Escherichia coli yaeR Uncharacterized protein YaeR

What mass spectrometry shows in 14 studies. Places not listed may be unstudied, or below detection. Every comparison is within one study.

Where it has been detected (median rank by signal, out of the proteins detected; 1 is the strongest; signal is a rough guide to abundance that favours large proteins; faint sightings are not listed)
* cultured cells [#1300 of 2200 (11 studies, middle half 950 to 1400)]
* biofilm [#1400 of 2300 (1 study)]

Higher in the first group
* Escherichia coli K-12 MG1655 cells grown in MOPS glucose minimal medium; aerobic vs anaerobic growth, wild type: 2.3× (n=3)
* Escherichia coli BW25113 cells grown in Mueller Hinton broth, stationary phase; tolC ybjP double deletion vs wild type, stationary phase: 1.9× (n=3)

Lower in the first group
* Escherichia coli K-12 MG1655 cells grown in Gutnick minimal medium and nitrogen-starved for 24 h; hfq deletion vs wild type: 1.9× (n=3)
* Escherichia coli K-12 MG1655 cells in late stationary phase LB culture; tsp deletion vs wild type: 1.7× (n=3)